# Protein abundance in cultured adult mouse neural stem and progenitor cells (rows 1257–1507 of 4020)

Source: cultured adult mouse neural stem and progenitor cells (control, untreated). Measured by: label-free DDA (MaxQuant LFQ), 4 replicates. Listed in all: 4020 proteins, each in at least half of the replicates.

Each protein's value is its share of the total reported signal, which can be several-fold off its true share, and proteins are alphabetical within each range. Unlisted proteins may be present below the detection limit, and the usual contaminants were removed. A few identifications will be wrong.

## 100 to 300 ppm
- Actn1
- Akap8
- Ankfy1
- Arhgap1
- Arl3
- Atl3
- Atp6v1e1
- Atp6v1g1
- Atp6v1h
- Bcas2
- Bckdha
- Bin1
- Birc6
- Bphl
- Cd9
- Cdc37
- Cndp2
- Cnpy3
- Cpe
- Cpt2
- Crat
- Cst3
- Dap3
- Ddt
- Dpp3
- Dst
- Eea1
- Eif3k
- Eif3m
- Eml4
- Faf2
- Flot1
- Flot2
- Glrx5
- Gna11
- Gpc1
- Hdac2
- Hook3
- Htra1
- Ik
- Ipo7
- Kgd4
- Kras
- Lamtor1
- Lamtor5
- Letm1
- Lypla2
- Mbd3
- Mesd
- Mia3
- Mlec
- Mogs
- Mrps27
- Mt3
- Nab2
- Ncbp1
- Ncoa5
- Ndufa2
- Nfix
- Nherf1
- Nolc1
- Nup62
- Osbp
- Pfdn2
- Phf6
- Plbd2
- Ppm1g
- Ppp1r7
- Ppp5c
- Ppp6c
- Prex1
- Prkaca
- Psmd5
- Psmd8
- Psme2
- Pycr3
- Rae1
- Rnps1
- Sar1a
- Smarce1
- Spcs2
- Sub1
- Sugt1
- Tm9sf3
- Trnt1
- Txn2
- Ubxn1
- Uqcrq
- Vta1
- Wdr5
- Zmpste24

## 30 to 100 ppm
- Aak1
- Acad8
- Acot13
- Acp1
- Adnp
- Adpgk
- Agps
- Anapc1
- Arf5
- Arid1a
- Arpc5
- Arpc5l
- Atp1b2
- Atp6v0a1
- Blvrb
- Bsg
- Bud31
- Ca2
- Ca3
- Cask
- Ccdc88a
- Cdc16
- Cdc23
- Cdh2
- Cdr2l
- Cenpv
- Cherp
- Chmp4b
- Clpp
- Cops6
- Cox17
- Cox6a1
- Cpd
- Cpne3
- Cpsf2
- Csnk2a2
- Ctnnd2
- Ctps1
- Cul1
- Cul3
- Cyb5b
- Decr1
- Dis3
- Dnajc9
- Dock7
- Dync1li2
- Ecpas
- Eef1e1
- Egfr
- Emc2
- Eral1
- Ergic1
- Ero1a
- Fads1
- Fip1l1
- Fkbp9
- Flii
- Git1
- Gnao1
- Gnaq
- Gnl3
- Golim4
- Gpd1l
- Gphn
- Gsk3b
- Hdhd2
- Hmox2
- Hspg2
- Igf2r
- Kpna2
- Lamb2
- Llgl1
- Lrrc47
- Lsamp
- Lsm4
- Lxn
- M6pr
- Map1s
- Mapk3
- Mbnl1
- Mccc2
- Mrpl15
- Mrpl39
- Msh2
- Msra
- Myo1b
- Naa50
- Nans
- Naxe
- Ncapd2
- Ndufa7
- Ndufb5
- Ndufc2
- Nhp2
- Nit2
- Nmral1
- Nmt1
- Nop2
- Nova1
- Nptn
- Nptx1
- Nup107
- Nup50
- Nutf2
- Oga
- Ogt
- Pacsin2
- Pdcd6ip
- Pdia5
- Pfdn6
- Pfn2
- Pgam5
- Phf5a
- Plrg1
- Poldip3
- Ppme1
- Ppp1cc
- Ppp1r8
- Prrc2a
- Psme3
- Ptcd3
- Ptk7
- Ptrh2
- Ralb
- Rasa3
- Rbm10
- Rbm15
- Rdh11
- Rhot1
- Rnf2
- Rsu1
- Scpep1
- Sec23b
- Sec63
- Septin10
- Slc7a5
- Stt3a
- Stx8
- Sun2
- Tbl1x
- Thoc2
- Tle4
- Tmed4
- Tmx1
- Tns3
- Tomm34
- Ttll12
- Uba3
- Ube2m
- Ube3a
- Ubl4a
- Ubqln2
- Uchl5
- Usp9x
- Vbp1
- Vwa8
- Wdr43
- Wdr77
- Wdr82
- Znf326